Proteome of CD138+ bone marrow plasma cells in human smoldering myeloma compared with MGUS

Monoclonal gammopathy of undetermined significance (MGUS) and smoldering multiple myeloma (SMM) are asymptomatic precursor states of multiple myeloma. SMM carries a higher tumour burden and a higher risk of progressing to active disease. Plasma cells were enriched from patients' bone marrow by selection for CD138 (syndecan-1). Proteins were recovered from the phenol phase left over after RNA extraction and measured by label-free data-independent LC-MS/MS.

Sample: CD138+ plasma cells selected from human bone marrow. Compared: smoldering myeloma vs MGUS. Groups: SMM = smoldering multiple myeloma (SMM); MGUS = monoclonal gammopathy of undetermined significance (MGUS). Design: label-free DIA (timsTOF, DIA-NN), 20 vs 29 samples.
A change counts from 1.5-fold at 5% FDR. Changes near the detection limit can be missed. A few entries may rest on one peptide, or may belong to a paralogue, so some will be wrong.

Of 5799 proteins tested, none was higher and 1 lower in “SMM” than in “MGUS”.

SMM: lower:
Gene name,Accession,Description,Factor,Same direction in,q
CDKN1B,P46527,Cyclin-dependent kinase inhibitor 1B,1.8-fold,18/20,0.05

One protein passes the test: CDKN1B (p27Kip1) is lower in SMM. p27Kip1 is a cyclin-dependent kinase inhibitor that holds cells in G1, and its loss has been linked to plasma cell proliferation and myeloma progression. CD138+ fractions from MGUS marrow usually hold a larger share of normal polyclonal plasma cells than those from SMM, so part of any difference may reflect the mix of normal and clonal cells rather than change within the clone.